Title: trpA (Tryptophan synthase alpha chain) in Zymomonas mobilis

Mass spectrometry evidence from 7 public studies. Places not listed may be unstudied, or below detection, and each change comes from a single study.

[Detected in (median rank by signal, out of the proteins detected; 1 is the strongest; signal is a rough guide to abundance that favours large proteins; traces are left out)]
cultured cells: no. 400 of 1500 (7 studies, 180 to 500)

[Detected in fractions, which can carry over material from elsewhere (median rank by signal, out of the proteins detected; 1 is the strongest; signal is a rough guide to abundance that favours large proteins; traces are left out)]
cultured cells, culture medium: no. 260 of 1200 (1 study)

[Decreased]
extracellular fraction (culture supernatant) of Zymomonas mobilis ZM4 expressing Caulobacter crescentus glycosyl hydrolase GH3; cellobiose-adapted growth vs glucose growth: 1.6-fold (n=3)